Compounds identified in solid-phase extracted dissolved organic matter from coastal seawater at Scripps Pier, San Diego

Dissolved organic matter is the pool of organic molecules that passes through a filter in seawater, and most of its molecules have never been structurally identified. Here coastal seawater from the Scripps Pier in San Diego was concentrated on PPL, a styrene-divinylbenzene polymer sorbent, and the extract was analysed by liquid chromatography with tandem mass spectrometry in several laboratories as an interlaboratory comparison. Compounds were named by matching fragmentation spectra to reference libraries, so only a small fraction of the material receives a name.

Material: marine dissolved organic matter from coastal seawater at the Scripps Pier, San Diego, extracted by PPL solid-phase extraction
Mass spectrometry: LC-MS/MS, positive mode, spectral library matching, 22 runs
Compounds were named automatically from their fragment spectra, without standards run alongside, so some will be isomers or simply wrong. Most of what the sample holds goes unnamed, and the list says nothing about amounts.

Loliolide [seen in 16 of 22 runs]
Dihydroactinidiolide [seen in 9 of 22 runs]

Loliolide and dihydroactinidiolide are both lactones formed when carotenoids break down, and they are widely reported in marine dissolved organic matter as remnants of algal pigments. Their repeated detection fits a coastal water mass with an algal influence.